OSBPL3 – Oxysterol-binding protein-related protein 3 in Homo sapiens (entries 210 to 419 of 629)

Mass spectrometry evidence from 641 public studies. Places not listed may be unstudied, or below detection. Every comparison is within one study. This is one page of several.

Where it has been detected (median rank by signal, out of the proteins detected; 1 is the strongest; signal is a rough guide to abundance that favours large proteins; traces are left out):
  WM239A cells; no. 3000 of 7200 (1 study)
  HL-60 cells; no. 2800 of 5900 (1 study)
  iPSC-derived myoblasts; no. 2700 of 5700 (1 study)
  NCI-H929 cells; no. 3400 of 8500 (1 study)
  head and neck squamous cell carcinoma tumor; no. 3500 of 9200 (1 study)
  Hs 578T cells; no. 2700 of 5500 (1 study)
  T-ALL cells; no. 2500 of 4800 (2 studies, 74 to 5000)
  myoblasts (Homo sapiens with Zika virus); no. 2100 of 3300 (1 study)
  JSQ-3 cells; no. 2100 of 3300 (1 study)
  T47D cells; no. 3000 of 6900 (1 study)
  A549-ACE2 cells; no. 2800 of 6000 (2 studies, 1900 to 3800)
  cytotrophoblast progenitor cells; no. 2000 of 2900 (1 study)
  MEL202 R625G-DEG cells; no. 3300 of 7900 (1 study)
  A375R cells; no. 2800 of 5600 (1 study)
  lung endothelial cells; no. 3400 of 8500 (1 study)
  Mast97 cells; no. 3500 of 8700 (1 study)
  EA.hy926 cells; no. 3300 of 7900 (2 studies, 2500 to 4100)
  H441 cells; no. 3300 of 7700 (2 studies)
  THP-1 cells; no. 2300 of 3900 (3 studies, 2000 to 2400)
  SK-N-SH cells (Homo sapiens with Severe acute respiratory syndrome coronavirus 2); no. 2500 of 4600 (1 study)
  HGEK-16 gingival keratinocytes; no. 2100 of 3100 (1 study)
  brain endothelial cells; no. 3400 of 8500 (1 study)
  HGEK-16 gingival keratinocytes (Homo sapiens with Aggregatibacter aphrophilus); no. 2200 of 3300 (1 study)
  jejunal enteroids; no. 3100 of 6700 (1 study)
  prostate cancer cells; no. 3500 of 8400 (2 studies, 3000 to 3900)
  HT-1080 cells; no. 2700 of 5000 (5 studies, 1900 to 2900)
  limbal epithelial stem cells; no. 2400 of 4100 (1 study)
  lung microvascular endothelial cells; no. 2600 of 4600 (1 study)
  U251 cells; no. 3100 of 6600 (2 studies, 2200 to 4000)
  iPSC-derived midbrain progenitor cells; no. 3100 of 6700 (1 study)
  OV231 cells; no. 3200 of 7200 (1 study)
  D283 Med cells; no. 3700 of 9600 (1 study)
  blood outgrowth endothelial cells; no. 3500 of 8300 (1 study)
  aortic endothelial cells; no. 3000 of 6100 (2 studies, 2200 to 3800)
  HGEK-16 gingival keratinocytes (Homo sapiens with Aggregatibacter actinomycetemcomitans); no. 2200 of 3300 (1 study)
  LOUCY cells; no. 2300 of 3600 (1 study)
  RKO cells; no. 3200 of 7100 (4 studies, 2500 to 5000)
  A1847 cells; no. 2600 of 4400 (1 study)
  NCI-H1975 cells; no. 2900 of 5500 (2 studies, 1500 to 4200)
  OPM-2 cells; no. 3500 of 8100 (1 study)
  RPTEC/TERT1 cells; no. 2400 of 4000 (1 study)
  SK-MEL-2 cells; no. 3100 of 6600 (1 study)
  esophagus; no. 2400 of 3800 (2 studies, 1200 to 3700)
  HEK293T cells (Homo sapiens with Severe acute respiratory syndrome coronavirus 2); no. 2800 of 5200 (1 study)
  microglia; no. 3300 of 7200 (1 study)
  GP2d cells; no. 3200 of 6700 (1 study)
  nasal epithelium ALI culture (Homo sapiens with Severe acute respiratory syndrome coronavirus 2); no. 2600 of 4300 (1 study)
  valve interstitial cells; no. 3400 of 7600 (1 study)
  DU145 cells; no. 3100 of 6200 (2 studies, 2900 to 3300)
  U-87 MG cells; no. 3500 of 7900 (2 studies, 2800 to 4200)
  CD4+ T cells; no. 3500 of 7700 (2 studies, 3000 to 3900)
  OECM-1 cells; no. 3200 of 6700 (1 study)
  HGEK-16 gingival keratinocytes (Homo sapiens with Aggregatibacter aphrophilus with Aggregatibacter actinomycetemcomitans); no. 2300 of 3300 (1 study)
  143B cells; no. 2700 of 4500 (1 study)
  EBC-1 cells; no. 3300 of 7100 (1 study)
  Huh7 cells; no. 3400 of 7600 (7 studies, 2200 to 4000)
  A549 cells (Homo sapiens with Influenza A virus); no. 3700 of 8800 (2 studies, 2000 to 5500)
  MCF10A cells; no. 3400 of 7200 (5 studies, 3300 to 3800)
  nasal epithelium ALI culture; no. 2600 of 4300 (1 study)
  KG-1a cells; no. 3100 of 6000 (1 study)
  DLD-1 cells; no. 3800 of 8900 (3 studies, 2900 to 4300)
  dermal microvascular endothelial cells; no. 3300 of 6700 (2 studies, 2100 to 4500)
  cardiac endothelial cells; no. 3700 of 8400 (1 study)
  coronary artery smooth muscle cells; no. 2600 of 4000 (1 study)
  RD cells; no. 3600 of 7700 (2 studies, 3400 to 3700)
  ovarian tumor; no. 3500 of 7300 (3 studies, 3300 to 3800)
  hepatic stellate cells; no. 3300 of 6400 (1 study)
  Huh7 cells (Homo sapiens with MERS coronavirus); no. 3400 of 6900 (1 study)
  PEO1 cells; no. 3200 of 6300 (1 study)
  SK-BR-3 cells; no. 3100 of 5700 (2 studies, 2600 to 3600)
  HEK293 cells; no. 3500 of 7100 (26 studies, middle half 3200 to 4000)
  MelJuSo cells; no. 3400 of 6700 (1 study)
  cardiac fibroblasts; no. 2600 of 3900 (1 study)
  HUVEC; no. 3900 of 8500 (3 studies, 3600 to 5000)
  liver endothelial cells; no. 3900 of 8400 (1 study)
  liver sinusoidal endothelial cells; no. 3500 of 6800 (1 study)
  JHOC-5 cells; no. 3500 of 6900 (2 studies, 2600 to 4400)
  A549-hACE2 cells (Homo sapiens with Severe acute respiratory syndrome coronavirus 2); no. 3500 of 6700 (1 study)
  SW1463 cells; no. 3900 of 8600 (1 study)
  monocyte-derived mature dendritic cells (Homo sapiens with Human alphaherpesvirus 2); no. 2600 of 3800 (1 study)
  brain microvascular endothelial cells; no. 3100 of 5300 (3 studies, 2600 to 3200)
  Huh7 cells (Homo sapiens with SARS coronavirus); no. 3400 of 6500 (1 study)
  iPSC-derived astrocytes; no. 3500 of 6900 (3 studies, 2600 to 4600)
  SH-SY5Y cells; no. 4000 of 8600 (6 studies, 2000 to 5100)
  Kasumi-1 cells; no. 2900 of 4500 (1 study)
  craniopharyngioma; no. 3100 of 5300 (1 study)
  HEK293A cells; no. 2800 of 4400 (1 study)
  MDA-MB-231-LM2 cells; no. 3200 of 5600 (1 study)
  neuroblastoma cells; no. 2700 of 3800 (1 study)
  skin organoid epidermis; no. 3600 of 7100 (1 study)
  MOLM-13 cells; no. 3500 of 6600 (2 studies, 2200 to 4900)
  ES-2 cells; no. 3000 of 4800 (1 study)
  MM.1S cells; no. 3400 of 6100 (6 studies, 2200 to 3700)
  lung tumor; no. 3000 of 4700 (1 study)
  entorhinal cortex; no. 3000 of 4800 (1 study)
  CD4+ CAR-T cells; no. 3100 of 5100 (1 study)
  memory T cells; no. 3200 of 5500 (1 study)
  SaOS-2 cells; no. 3600 of 7000 (1 study)
  embryonic stem cells; no. 4100 of 9000 (3 studies, 3000 to 5800)
  A549-hACE2 cells; no. 3600 of 6700 (1 study)
  astrocytes; no. 3000 of 4800 (2 studies, 2600 to 3500)
  colon organoids; no. 3200 of 5400 (2 studies, 2000 to 4500)
  colon cancer cells; no. 3400 of 6100 (1 study)
  IGROV1 cells; no. 3200 of 5200 (1 study)
  OCI-AML3 cells; no. 3400 of 6000 (1 study)
  HepG2 cells; no. 3900 of 7700 (13 studies, middle half 3100 to 4200)
  HT-29 cells; no. 3800 of 7500 (5 studies, 2500 to 4700)
  liver metastasis; no. 3700 of 7000 (1 study)
  HEK293T cells; no. 3700 of 7100 (19 studies, middle half 2900 to 4600)
  ovarian clear cell carcinoma cells; no. 3500 of 6100 (1 study)
  coronary artery endothelial cells; no. 3100 of 4800 (2 studies, 3000 to 3300)
  A673 cells; no. 3600 of 6300 (1 study)
  THP-1 macrophages; no. 3600 of 6300 (2 studies, 3000 to 4200)
  EOL-1 cells; no. 3500 of 5900 (1 study)
  kidney tubulointerstitium; no. 3700 of 6800 (1 study)
  A549 cells; no. 3900 of 7400 (16 studies, middle half 3400 to 4100)
  NCI-H2030 cells; no. 3600 of 6200 (1 study)
  embryoid bodies; no. 3900 of 7200 (1 study)
  NT2-D1 cells; no. 3200 of 4800 (1 study)
  pancreas; no. 3600 of 6200 (1 study)
  pancreatic stroma; no. 3400 of 5300 (1 study)
  umbilical vein endothelial cells; no. 3600 of 6200 (2 studies, 3300 to 3900)
  HEK293 Flp-In cells; no. 4200 of 8400 (1 study)
  IMR-90 cells; no. 4000 of 7500 (1 study)
  tonsil; no. 3300 of 5000 (1 study)
  endothelial colony forming cells; no. 4200 of 8300 (1 study)
  Jurkat cells; no. 3800 of 6700 (12 studies, middle half 2500 to 4600)
  HAP1 cells; no. 4000 of 7200 (7 studies, 2200 to 4500)
  astrocytes (Homo sapiens with Severe acute respiratory syndrome coronavirus 2); no. 3500 of 5600 (1 study)
  MAST109 cells; no. 4400 of 8700 (1 study)
  293T cells (Homo sapiens with Severe acute respiratory syndrome coronavirus 2); no. 4100 of 7600 (1 study)
  293T cells; no. 4100 of 7600 (1 study)
  CaOV3 cells; no. 3300 of 5000 (1 study)
  CD4+CCR6+ T cells; no. 3300 of 5000 (1 study)
  astrocytes (Homo sapiens with Human immunodeficiency virus 1 with Severe acute respiratory syndrome coronavirus 2); no. 3500 of 5600 (1 study)
  A549-ACE2 cells (Homo sapiens with Severe acute respiratory syndrome-related coronavirus); no. 3600 of 5700 (1 study)
  glioblastoma cells; no. 4100 of 7200 (3 studies, 1900 to 4400)
  cultured cancer cells; no. 4400 of 8300 (1 study)
  lung; no. 4700 of 9800 (2 studies, 4600 to 4900)
  H1299 cells; no. 4200 of 7500 (2 studies, 3600 to 4700)
  VL-17A cells; no. 3800 of 6100 (1 study)
  H4 cells; no. 3500 of 5100 (1 study)
  prostate cancer organoids; no. 4100 of 7100 (1 study)
  choroid plexus organoids; no. 3900 of 6300 (1 study)
  2-cell embryo; no. 3900 of 6100 (1 study)
  germinal vesicle oocytes; no. 3800 of 6000 (1 study)
  induced neurons; no. 4400 of 7800 (2 studies, 1900 to 6900)
  22Rv1 cells; no. 3800 of 6000 (3 studies, 2300 to 3900)
  iPSC-derived retinal pigment epithelium; no. 4300 of 7600 (1 study)
  DKFZ-BT66 cells; no. 3800 of 5700 (1 study)
  white matter; no. 4100 of 6900 (1 study)
  Flp-In 293 cells; no. 4400 of 7700 (1 study)
  THP-1 macrophages (Homo sapiens with Vaccinia virus); no. 4300 of 7200 (1 study)
  exocrine pancreas parenchyma; no. 3900 of 5900 (1 study)
  DAOY cells; no. 3900 of 5900 (2 studies, 3400 to 4500)
  DKFZ-BT40 cells; no. 3800 of 5600 (1 study)
  SD-1 cells; no. 3900 of 5700 (1 study)
  NB4 cells; no. 4000 of 6000 (1 study)
  A2780 cells; no. 4400 of 7300 (3 studies, 3000 to 4800)
  colorectal tumor; no. 4600 of 8000 (2 studies, 4300 to 5000)
  OV81.2 cells; no. 4400 of 7200 (1 study)
  UT-7 cells; no. 4000 of 5900 (1 study)
  KG-1 cells; no. 4000 of 6000 (1 study)
  synovial membrane; no. 4400 of 7000 (1 study)
  peripheral blood mononuclear cells; no. 4100 of 6100 (2 studies)
  OVCAR-3 cells; no. 4900 of 8700 (2 studies, 4800 to 5000)
  melanoma cells; no. 4600 of 7400 (1 study)
  iPSC-derived neuronal cells; no. 4700 of 7600 (1 study)
  induced pluripotent stem cells; no. 4800 of 7900 (6 studies, 3700 to 6700)
  CD34+ hematopoietic stem/progenitor cells; no. 4600 of 7000 (1 study)
  pericytes; no. 4500 of 6500 (1 study)
  SK-MEL-147 cells; no. 4900 of 8000 (1 study)
  pericytes (Homo sapiens with Severe acute respiratory syndrome coronavirus 2); no. 4500 of 6500 (1 study)
  T-REx-293 cells; no. 5300 of 8900 (1 study)
  mobilized peripheral blood CD34+ cells; no. 5100 of 8300 (1 study)
  iPSC-derived cardiomyocytes; no. 5900 of 11000 (1 study)
  pericytes (Homo sapiens with Human immunodeficiency virus 1 with Severe acute respiratory syndrome coronavirus 2); no. 4500 of 6500 (1 study)
  HMC3 cells; no. 5200 of 8200 (1 study)
  Flp-In T-REx 293 cells; no. 5200 of 8300 (1 study)
  trophectoderm-like cells; no. 5300 of 8600 (1 study)
  QBI-293 cells; no. 4800 of 7000 (1 study)
  lymphoma cell lines; no. 5600 of 9100 (1 study)
  medulloblastoma; no. 5000 of 7200 (1 study)
  leukemic stem/progenitor cells; no. 5300 of 7800 (1 study)
  lentoid bodies; no. 5900 of 8700 (1 study)
  SEM cells; no. 5700 of 8100 (1 study)
  LNCaP cells; no. 6200 of 8800 (1 study)

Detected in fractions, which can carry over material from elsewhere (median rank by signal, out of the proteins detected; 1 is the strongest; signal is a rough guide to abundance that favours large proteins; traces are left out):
  Huh7 cells, cytoplasm; no. 530 of 5700 (1 study)
  fibroblasts, organelles (Homo sapiens with Murine respirovirus); no. 710 of 6700 (1 study)
  fibroblasts, cytosol; no. 720 of 6100 (1 study)
  trophectoderm stem cells, nanovesicles; no. 490 of 2100 (1 study)
  fibroblasts, organelles; no. 940 of 6700 (1 study)
  fibroblasts, nucleus (Homo sapiens with Murine respirovirus); no. 1000 of 6600 (1 study)
  PNT2 cells, membranes; no. 740 of 3000 (1 study)
  MDA-MB-231 cells, membranes; no. 940 of 4300 (1 study)
  foreskin fibroblasts, nucleus; no. 1100 of 4500 (1 study)
  fibroblasts, cytosol (Homo sapiens with Murine respirovirus); no. 1300 of 5900 (1 study)
  K562 cells, lysosomal insoluble fraction; no. 990 of 3600 (1 study)
  foreskin fibroblasts, cytoplasm; no. 1400 of 5900 (1 study)
  fibroblasts, nucleus; no. 1600 of 6600 (1 study)
  angular gyrus, sarkosyl-insoluble fraction; no. 1700 of 7500 (1 study)
  glioblastoma cells, mitochondria-associated membranes; no. 1900 of 7500 (1 study)

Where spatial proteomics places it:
  cytoplasm; MRC-5 cells, fibroblasts
  plasma membrane; fibroblasts, A549 cells

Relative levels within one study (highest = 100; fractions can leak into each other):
  biliary tract cancer cell lines 100, pleura cancer cell lines 69, autonomic ganglia cancer cell lines 49, upper aerodigestive tract cancer cell lines 44, down to soft tissue cancer cell lines 15
  HCC70 cells 100, HCC1937 cells 71, HCC1954 cells 60, SK-BR-3 cells 51, down to MCF7 cells 16
  BT-20 cells 100, SUM149PT cells 76, T47D cells 66, HCC1143 cells 65, down to MCF7 cells 15
  MDA-MB-231 cells 100, HCC1937 cells 61, SUM185PE cells 60, BT-549 cells 49, down to MDA-MB-453 cells 35
  foreskin fibroblasts 100, embryoid bodies 24, induced pluripotent stem cells 22
  RKO cells 100, HT-29 cells 100, induced pluripotent stem cells 54